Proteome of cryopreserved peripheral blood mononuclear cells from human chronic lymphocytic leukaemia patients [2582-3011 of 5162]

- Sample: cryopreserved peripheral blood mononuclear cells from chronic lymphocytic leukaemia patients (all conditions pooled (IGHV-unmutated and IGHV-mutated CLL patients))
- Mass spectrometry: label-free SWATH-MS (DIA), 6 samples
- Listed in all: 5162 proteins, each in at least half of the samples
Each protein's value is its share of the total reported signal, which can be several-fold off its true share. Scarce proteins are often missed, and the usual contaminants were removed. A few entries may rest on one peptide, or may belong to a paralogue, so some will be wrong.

gene	amount (ppm)
ATF7IP	54
NCBP1	53
WDR82	53
HDAC3	53
PRPF39	53
HPCAL1	53
THOC5	53
SUGP1	53
PANK4	53
FNTA	53
RP2	53
GSDME	53
GALNT2	53
SEPHS2	53
PPP1R21	53
CTDP1	52
DPM3	52
TRABD	52
STAMBPL1	52
CHP1	52
COMMD3	52
CYRIA	52
MRPL58	52
PPP6R3	52
FOXK2	52
B4GALT1	52
CFDP1	52
CALM1	52
SURF1	52
MRPL9	52
DAD1	52
GNG7	52
RNASE6	52
ELMO2	52
INPP5B	52
TERF2	52
VPS53	52
EIF2B4	52
RABGAP1	52
DERPC	52
MCTS1	52
UBE2Z	52
EIF2A	52
PRKACB	52
POLG2	52
RNF181	52
DLGAP4	52
PSMB6	51
MECR	51
BCAS2	51
RRP12	51
NDUFA12	51
CD99	51
BAK1	51
DHCR7	51
MCTP2	51
HMBS	51
ARMCX3	51
MT-ND5	51
LARP7	51
BTLA	51
GNB1	51
TRAPPC10	51
CNOT3	51
IGF2BP3	51
BCL11A	51
SLC25A13	51
CCDC88B	51
VPS33A	51
OSBPL9	51
NFATC2IP	51
CSRP1	51
ENPP4	51
PDXK	51
TIAL1	50
TECPR1	50
LRSAM1	50
NR3C1	50
TRIM65	50
SCAF11	50
RRP15	50
ERCC2	50
BLK	50
SLFN11	50
NUDCD2	50
FLYWCH2	50
SNX17	50
ATP6V0C	50
STK24	50
EXOSC7	50
FCMR	50
MIA3	50
ZMYND8	50
MAN2C1	50
HSCB	50
RPS24	50
AGMAT	50
USP4	50
MOB3A	50
FDFT1	50
UCKL1	50
KDM4B	50
SCRN2	49
CSNK2A2	49
NCEH1	49
PHKA2	49
LPCAT3	49
BRI3BP	49
RPL17	49
COX20	49
MEPCE	49
DDX18	49
PPP1R2	49
PAK1	49
MMRN1	49
MCMBP	49
TOR1A	49
GK	48
SPCS2	48
LBH	48
SAP30BP	48
RHOH	48
QRICH1	48
ATPAF2	48
TSG101	48
PTGR3	48
KPNA1	48
BLVRA	48
NDUFB9	48
STK38	48
SDF2L1	48
TOMM22	48
NSL1	48
BIRC6	48
PTRH2	48
MYO5A	48
PTPN2	48
ROCK2	48
HBD	48
OVCA2	48
ISCU	47
CNNM3	47
WASHC3	47
ABRACL	47
PHF1	47
CHRAC1	47
POLR1A	47
THOC7	47
TACC1	47
NAXD	47
NACC1	47
PGM2L1	47
FAM107B	47
UBE3C	47
RASA3	47
PARP4	47
RSBN1L	47
TMLHE	47
SPOUT1	47
ATP6AP1	47
MGST3	47
FHIP2A	47
COMMD9	47
GID8	47
STAMBP	47
MTFP1	47
LAGE3	47
COX7A2L	47
NCOR2	47
RTN4	47
ARFGAP2	47
LIMS1	46
CD6	46
RBM33	46
NUBP2	46
SPTLC2	46
PGP	46
RPS23	46
MFSD10	46
GLE1	46
SFSWAP	46
DOK2	46
CLTB	46
DCTN4	46
BORCS6	46
CFAP20	46
PPP1R10	46
BST2	46
NDUFB5	46
SUZ12	46
PHF14	46
SCRIB	46
EMC7	46
UTP14A	46
PARVG	46
LAMTOR4	46
TMEM263	46
KYNU	46
FTL	46
MMAB	46
PTPRE	46
SHC1	46
EIF2D	46
NDUFB7	46
PIN4	46
METAP1	46
DHX37	46
ATAD2	46
STX16	46
ARMT1	46
SIRT3	46
CLPB	45
SPAG9	45
HECTD3	45
IGHG1	45
MED30	45
ADAM10	45
MTA1	45
NXT2	45
EIF3K	45
CHMP6	45
KGD4	45
GCFC2	45
UBR1	45
TMEM30A	45
HLA-B	45
BNIP3L	45
PDK1	45
MESD	44
VWA5A	44
DNAJC17	44
CBL	44
SNRNP27	44
TIMM23B	44
PLEK	44
MTM1	44
ANP32A	44
SPN	44
TRIM38	44
MYD88	44
TREX1	44
CIAO2A	44
KAT5	44
MRTO4	44
SNRPA	44
TMED7	44
TMEM209	44
ALG1	44
HNRNPLL	44
MRPL24	44
EED	44
CCZ1	44
RBM4	44
PNPLA7	44
DCTN6	44
CAPZA2	44
ERI1	44
HS1BP3	44
UGDH	44
ZNF318	44
HCK	44
PPP1R12C	44
PHYKPL	44
ADA	44
SLAMF6	43
ADARB1	43
NACA	43
JAGN1	43
AKAP17A	43
DICER1	43
CHCHD6	43
RAB10	43
NLRX1	43
GSTT1	43
PCYT2	43
PPIL2	43
PAN3	43
COMMD4	43
GTF2E1	43
CNOT2	43
SLC4A1AP	43
RDH13	43
MRRF	43
MRPS10	43
SNX15	43
PIN1	43
TP53I3	43
NMI	43
AFG2B	43
TLK1	43
TACO1	43
DPP9	43
RINT1	43
MRPL44	42
RFTN1	42
TAB1	42
GTF3C3	42
MRPS18B	42
SCAMP3	42
MRPL18	42
CARD8	42
MAP4K2	42
CEP250	42
ACOT7	42
RBM38	42
IRAK4	42
SFXN2	42
SLC44A2	42
UBR2	42
PCBD1	42
GBP1	42
HDAC5	42
UBR7	42
NDUFAF7	42
GNE	42
TAF7	42
TRMT61A	42
OXA1L	42
BORCS5	42
TMX2	42
DOK3	42
RNF113A	42
CPPED1	42
RASA2	42
FMR1	42
TFIP11	42
CCDC93	42
ZC3H13	42
NCOA6	42
TAF4	42
RPS6KA1	42
ATG3	42
SCAF1	41
NRDC	41
TUBB1	41
RNF31	41
RAD1	41
MRPL15	41
CBLL1	41
KAT8	41
ACY1	41
TATDN3	41
SRSF3	41
SLC12A9	41
OSBPL7	41
DDX20	41
RAC1	41
ACP2	41
TMCO1	41
RPL31	40
NFKBIE	40
KYAT1	40
CDK7	40
GIT1	40
BAZ1B	40
SGSH	40
ZEB2	40
COIL	40
TRIM56	40
PEX14	40
PAIP1	40
PPIP5K2	40
AGA	40
NDE1	40
PPM1A	40
DNASE2	40
ATP6V1F	40
TXNIP	40
GP1BB	40
TBRG4	40
FBXW11	40
KDM1B	40
NDUFA7	40
MIA2	40
TRIM24	40
UAP1L1	40
MRPL50	40
TAF1	40
PLCG1	40
TIPRL	40
PITHD1	40
ACACA	40
NT5C3A	40
EIF2B5	40
ABCF2	39
RAPGEF6	39
VARS2	39
ZNF148	39
CRYBG1	39
HUS1	39
NEK7	39
ANAPC7	39
GNG8	39
RAP1B	39
CDK12	39
HDDC2	39
STX8	39
PDLIM5	39
MAGOHB	39
GON7	39
GMEB1	39
MEX3C	39
RBBP6	39
UIMC1	38
DNTTIP2	38
MRPS34	38
TIMM10	38
NMRAL1	38
MFN2	38
CTBS	38
SEMA4A	38
MSH3	38
QRSL1	38
BRD8	38
ITPRIP	38
HMGB1	38
MAIP1	38
MAN2B2	38
HCCS	38
INTS2	38
DNAJB2	38
DMD	38
PHRF1	38
ZFPL1	38
LXN	38
SRPK2	38
GFM2	38
MRPL3	38
IWS1	38
RNGTT	38